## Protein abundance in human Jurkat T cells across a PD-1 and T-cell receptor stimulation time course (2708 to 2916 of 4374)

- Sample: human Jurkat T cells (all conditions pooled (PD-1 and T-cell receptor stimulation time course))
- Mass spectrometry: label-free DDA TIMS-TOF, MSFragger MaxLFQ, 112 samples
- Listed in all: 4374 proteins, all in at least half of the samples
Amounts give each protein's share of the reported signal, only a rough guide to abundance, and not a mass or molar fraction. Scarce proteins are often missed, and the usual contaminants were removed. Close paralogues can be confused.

TMEM209 (Transmembrane protein 209): 83 ppm; TTC5 (Tetratricopeptide repeat protein 5): 83 ppm; ADAM10 (Disintegrin and metalloproteinase domain-containing protein 10): 83 ppm; RSBN1L (Lysine-specific demethylase RSBN1L): 83 ppm; BACC1 (BPTF-associated chromatin complex component 1): 83 ppm; ACBD7 (Acyl-CoA-binding domain-containing protein 7): 83 ppm; GNL3L (Guanine nucleotide-binding protein-like 3-like protein): 83 ppm; ANAPC2 (Anaphase-promoting complex subunit 2): 83 ppm.
CNOT10 (CCR4-NOT transcription complex subunit 10): 83 ppm; METTL5 (rRNA N(6)-adenosine-methyltransferase METTL5): 83 ppm; PAAF1 (Proteasomal ATPase-associated factor 1): 83 ppm; DNAJC2 (DnaJ homolog subfamily C member 2): 83 ppm; TRAPPC3 (Trafficking protein particle complex subunit 3): 82 ppm; SCO1 (Protein SCO1 homolog, mitochondrial): 82 ppm; KIFBP (KIF-binding protein): 82 ppm; SRSF4 (Serine/arginine-rich splicing factor 4): 82 ppm.
ACTR10 (Actin-related protein 10): 82 ppm; SYNRG (Synergin gamma): 82 ppm; SEC61B (Protein transport protein Sec61 subunit beta): 82 ppm; NPC2 (NPC intracellular cholesterol transporter 2): 82 ppm; PLEKHA2 (Pleckstrin homology domain-containing family A member 2): 82 ppm; IKBKG (NF-kappa-B essential modulator): 82 ppm; LDAH (Lipid droplet-associated hydrolase): 82 ppm; MRPL12 (Large ribosomal subunit protein bL12m): 82 ppm.
CCNH (Cyclin-H): 82 ppm; SRP19 (Signal recognition particle 19 kDa protein): 82 ppm; MRPL4 (Large ribosomal subunit protein uL4m): 82 ppm; PFDN4 (Prefoldin subunit 4): 82 ppm; MLF2 (Myeloid leukemia factor 2): 82 ppm; MPHOSPH8 (M-phase phosphoprotein 8): 82 ppm; REL (Proto-oncogene c-Rel): 82 ppm; TDP2 (Tyrosyl-DNA phosphodiesterase 2): 82 ppm.
ENAH (Protein enabled homolog): 82 ppm; UQCR10 (Cytochrome b-c1 complex subunit 9): 82 ppm; GCAT (2-amino-3-ketobutyrate coenzyme A ligase, mitochondrial): 82 ppm; MCCC2 (Methylcrotonoyl-CoA carboxylase beta chain, mitochondrial): 81 ppm; MRPS5 (Small ribosomal subunit protein uS5m): 81 ppm; ANXA4 (Annexin A4): 81 ppm; MYDGF (Myeloid-derived growth factor): 81 ppm; ARFGAP2 (ADP-ribosylation factor GTPase-activating protein 2): 81 ppm.
LIX1L (LIX1-like protein): 81 ppm; TP53I11 (Tumor protein p53-inducible protein 11): 81 ppm; KCTD9 (BTB/POZ domain-containing protein KCTD9): 81 ppm; GPALPP1 (GPALPP motifs-containing protein 1): 81 ppm; GTF3C3 (General transcription factor 3C polypeptide 3): 81 ppm; NEDD1 (Protein NEDD1): 81 ppm; GPATCH4 (G patch domain-containing protein 4): 81 ppm; ARHGAP15 (Rho GTPase-activating protein 15): 81 ppm.
TP53BP1 (TP53-binding protein 1): 81 ppm; CHUK (Inhibitor of nuclear factor kappa-B kinase subunit alpha): 81 ppm; BNIP3L (BCL2/adenovirus E1B 19 kDa protein-interacting protein 3-like): 81 ppm; WASF2 (Actin-binding protein WASF2): 81 ppm; IFIT5 (Interferon-induced protein with tetratricopeptide repeats 5): 81 ppm; PLCB3 (1-phosphatidylinositol 4,5-bisphosphate phosphodiesterase beta-3): 81 ppm; BLVRA (Biliverdin reductase A): 81 ppm; INPP4A (Inositol polyphosphate-4-phosphatase type I A): 81 ppm.
CHCHD4 (Mitochondrial intermembrane space import and assembly protein 40): 81 ppm; CD247 (T-cell surface glycoprotein CD3 zeta chain): 81 ppm; CMC2 (COX assembly mitochondrial protein 2 homolog): 81 ppm; VIRMA (Protein virilizer homolog): 81 ppm; GAK (Cyclin-G-associated kinase): 81 ppm; TCF12 (Transcription factor 12): 81 ppm; WAPL (Wings apart-like protein homolog): 81 ppm; ATP13A1 (Endoplasmic reticulum transmembrane helix translocase): 80 ppm.
MKRN2 (E3 ubiquitin-protein ligase makorin-2): 80 ppm; MED15 (Mediator of RNA polymerase II transcription subunit 15): 80 ppm; BUD23 (18S rRNA (guanine-N(7))-methyltransferase): 80 ppm; SPC24 (Kinetochore protein Spc24): 80 ppm; GYS1 (Glycogen [starch] synthase, muscle): 80 ppm; RMND5A (E3 ubiquitin-protein transferase RMND5A): 80 ppm; HNRNPH3 (Heterogeneous nuclear ribonucleoprotein H3): 80 ppm; RALA (Ras-related protein Ral-A): 80 ppm.
PTBP3 (Polypyrimidine tract-binding protein 3): 80 ppm; DCUN1D1 (DCN1-like protein 1): 80 ppm; LRRC1 (Leucine-rich repeat-containing protein 1): 80 ppm; CD7 (T-cell antigen CD7): 80 ppm; SNX12 (Sorting nexin-12): 80 ppm; YARS2 (Tyrosine--tRNA ligase, mitochondrial): 80 ppm; BIN2 (Bridging integrator 2): 80 ppm; MRPS16 (Small ribosomal subunit protein bS16m): 80 ppm.
PDCD10 (Programmed cell death protein 10): 80 ppm; UBL7 (Ubiquitin-like protein 7): 80 ppm; HEXA (Beta-hexosaminidase subunit alpha): 80 ppm; TOE1 (Target of EGR1 protein 1): 80 ppm; NME4 (Nucleoside diphosphate kinase, mitochondrial): 80 ppm; TKFC (Triokinase/FMN cyclase): 80 ppm; BRCC3 (Lys-63-specific deubiquitinase BRCC36): 80 ppm; RSU1 (Ras suppressor protein 1): 80 ppm.
PRMT7 (Protein arginine N-methyltransferase 7): 80 ppm; SPAG7 (Sperm-associated antigen 7): 80 ppm; EIF2B4 (Translation initiation factor eIF2B subunit delta): 79 ppm; SMYD5 (Protein-lysine N-trimethyltransferase SMYD5): 79 ppm; ZCCHC8 (Zinc finger CCHC domain-containing protein 8): 79 ppm; ISOC2 (Isochorismatase domain-containing protein 2): 79 ppm; FANCD2 (Fanconi anemia group D2 protein): 79 ppm; ARRB1 (Beta-arrestin-1): 79 ppm.
ATP1A3 (Sodium/potassium-transporting ATPase subunit alpha-3): 79 ppm; EIF2D (Eukaryotic translation initiation factor 2D): 79 ppm; RRBP1 (Ribosome-binding protein 1): 79 ppm; SYPL1 (Synaptophysin-like protein 1): 79 ppm; RAB3GAP1 (Rab3 GTPase-activating protein catalytic subunit): 79 ppm; DGCR8 (Microprocessor complex subunit DGCR8): 79 ppm; C11orf98 (Uncharacterized protein C11orf98): 79 ppm; ZNF598 (E3 ubiquitin-protein ligase ZNF598): 79 ppm.
PTPA (Serine/threonine-protein phosphatase 2A activator): 79 ppm; POLD3 (DNA polymerase delta subunit 3): 79 ppm; MED4 (Mediator of RNA polymerase II transcription subunit 4): 79 ppm; OARD1 (ADP-ribose glycohydrolase OARD1): 79 ppm; CASP6 (Caspase-6): 79 ppm; UTP18 (U3 small nucleolar RNA-associated protein 18 homolog): 79 ppm; RPAP3 (RNA polymerase II-associated protein 3): 79 ppm; CAMK2G (Calcium/calmodulin-dependent protein kinase type II subunit gamma): 79 ppm.
TXNDC9 (Thioredoxin domain-containing protein 9): 79 ppm; PEX14 (Peroxisomal membrane protein PEX14): 79 ppm; IRF2BP1 (Interferon regulatory factor 2-binding protein 1): 79 ppm; CTDSPL2 (CTD small phosphatase-like protein 2): 79 ppm; PRKX (cAMP-dependent protein kinase catalytic subunit PRKX): 79 ppm; RTCA (RNA 3'-terminal phosphate cyclase): 79 ppm; EMC3 (ER membrane protein complex subunit 3): 79 ppm; AP1S1 (AP-1 complex subunit sigma-1A): 79 ppm.
SMC6 (Structural maintenance of chromosomes protein 6): 79 ppm; HEATR3 (HEAT repeat-containing protein 3): 79 ppm; ROCK2 (Rho-associated protein kinase 2): 79 ppm; FBXO22 (F-box only protein 22): 79 ppm; TRIM33 (E3 ubiquitin-protein ligase TRIM33): 79 ppm; ETS1 (Protein C-ets-1): 78 ppm; NDUFA10 (NADH dehydrogenase [ubiquinone] 1 alpha subcomplex subunit 10, mitochondrial): 78 ppm; UBFD1 (Ubiquitin domain-containing protein UBFD1): 78 ppm.
GRK2 (Beta-adrenergic receptor kinase 1): 78 ppm; COMMD2 (COMM domain-containing protein 2): 78 ppm; AFG2A (ATPase family gene 2 protein homolog A): 78 ppm; NFS1 (Cysteine desulfurase): 78 ppm; TACC3 (Transforming acidic coiled-coil-containing protein 3): 78 ppm; SPAG5 (Sperm-associated antigen 5): 78 ppm; LNPEP (Leucyl-cystinyl aminopeptidase): 78 ppm; TBC1D13 (TBC1 domain family member 13): 78 ppm.
PPP1R10 (Serine/threonine-protein phosphatase 1 regulatory subunit 10): 78 ppm; ZNF22 (Zinc finger protein 22): 78 ppm; JMJD6 (Bifunctional arginine demethylase and lysyl-hydroxylase JMJD6): 78 ppm; ZZEF1 (Zinc finger ZZ-type and EF-hand domain-containing protein 1): 78 ppm; CCNC (Cyclin-C): 78 ppm; ADGRE5 (Adhesion G protein-coupled receptor E5): 78 ppm; RRAGC (Ras-related GTP-binding protein C): 77 ppm; LRPAP1 (Alpha-2-macroglobulin receptor-associated protein): 77 ppm.
TLK2 (Serine/threonine-protein kinase tousled-like 2): 77 ppm; NR4A1 (Nuclear receptor subfamily 4immunitygroup A member 1): 77 ppm; CUL1 (Cullin-1): 77 ppm; SAP30 (Histone deacetylase complex subunit SAP30): 77 ppm; SCD (Stearoyl-CoA desaturase): 77 ppm; LAMP1 (Lysosome-associated membrane glycoprotein 1): 77 ppm; ELAVL3 (ELAV-like protein 3): 77 ppm; SENP3 (Sentrin-specific protease 3): 77 ppm.
GALNT7 (N-acetylgalactosaminyltransferase 7): 77 ppm; POLR2D (DNA-directed RNA polymerase II subunit RPB4): 77 ppm; INO80E (INO80 complex subunit E): 77 ppm; RBM27 (RNA-binding protein 27): 77 ppm; CADPS (Calcium-dependent secretion activator 1): 77 ppm; TFG (Protein TFG): 77 ppm; FNBP1L (Formin-binding protein 1-like): 77 ppm; SKAP1 (Src kinase-associated phosphoprotein 1): 77 ppm.
RECQL (ATP-dependent DNA helicase Q1): 77 ppm; UTP4 (U3 small nucleolar RNA-associated protein 4 homolog): 77 ppm; PHC2 (Polyhomeotic-like protein 2): 77 ppm; RBM19 (Probable RNA-binding protein 19): 77 ppm; KAT7 (Histone acetyltransferase KAT7): 77 ppm; RBM15B (Putative RNA-binding protein 15B): 77 ppm; DARS2 (Aspartate--tRNA ligase, mitochondrial): 77 ppm; TRBV12-4 (T cell receptor beta variable 12-4): 76 ppm.
DGKZ (Diacylglycerol kinase zeta): 76 ppm; NEDD8 (Ubiquitin-like protein NEDD8): 76 ppm; ACYP2 (Acylphosphatase-2): 76 ppm; TRIP11 (Thyroid receptor-interacting protein 11): 76 ppm; GLRX5 (Glutaredoxin-related protein 5, mitochondrial): 76 ppm; NISCH (Nischarin): 76 ppm; MED28 (Mediator of RNA polymerase II transcription subunit 28): 76 ppm; RAP2C (Ras-related protein Rap-2c): 76 ppm.
LANCL2 (LanC-like protein 2): 76 ppm; THEMIS (Protein THEMIS): 76 ppm; CENPP (Centromere protein P): 76 ppm; PTPRCAP (Protein tyrosine phosphatase receptor type C-associated protein): 76 ppm; TRMT2A (tRNA (uracil-5-)-methyltransferase homolog A): 76 ppm; KXD1 (KxDL motif-containing protein 1): 76 ppm; PARG (Poly(ADP-ribose) glycohydrolase): 76 ppm; PTPN6 (Tyrosine-protein phosphatase non-receptor type 6): 76 ppm.
TBC1D5 (TBC1 domain family member 5): 76 ppm; ACSL1 (Long-chain-fatty-acid--CoA ligase 1): 76 ppm; ARL2BP (ADP-ribosylation factor-like protein 2-binding protein): 76 ppm; DYRK1A (Dual specificity tyrosine-phosphorylation-regulated kinase 1A): 76 ppm; KHDRBS3 (KH domain-containing, RNA-binding, signal transduction-associated protein 3): 76 ppm; COG5 (Conserved oligomeric Golgi complex subunit 5): 75 ppm; KIF2C (Kinesin-like protein KIF2C): 75 ppm; ITGAL (Integrin alpha-L): 75 ppm.
NEDD4 (E3 ubiquitin-protein ligase NEDD4): 75 ppm; NDUFA6 (NADH dehydrogenase [ubiquinone] 1 alpha subcomplex subunit 6): 75 ppm; UBE2L6 (Ubiquitin/ISG15-conjugating enzyme E2 L6): 75 ppm; IST1 (IST1 homolog): 75 ppm; EGLN1 (Egl nine homolog 1): 75 ppm; RIOX2 (Ribosomal oxygenase 2): 75 ppm; ARHGAP4 (Rho GTPase-activating protein 4): 75 ppm; RAB35 (Ras-related protein Rab-35): 75 ppm.
TUBGCP3 (Gamma-tubulin complex component 3): 75 ppm; SYAP1 (Synapse-associated protein 1): 75 ppm; HAUS3 (HAUS augmin-like complex subunit 3): 75 ppm; RHOT1 (Mitochondrial Rho GTPase 1): 75 ppm; COMMD8 (COMM domain-containing protein 8): 75 ppm; ARFGAP1 (ADP-ribosylation factor GTPase-activating protein 1): 75 ppm; UBR1 (E3 ubiquitin-protein ligase UBR1): 75 ppm; RLIG1 (RNA ligase 1): 75 ppm.
MMS19 (MMS19 nucleotide excision repair protein homolog): 75 ppm.